**Sus scrofa chromosome 10 C9orf64 homolog (C9orf64) [ENSSSCP00000064886.1]**

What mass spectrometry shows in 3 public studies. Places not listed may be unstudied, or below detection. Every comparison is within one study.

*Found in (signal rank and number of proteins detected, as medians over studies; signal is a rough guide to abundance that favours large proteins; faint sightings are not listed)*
• longissimus dorsi muscle — rank 2000 of 5100 (1 study)
• ileum — rank 1600 of 3300 (1 study)
• granulosa cells — rank 2600 of 4300 (1 study)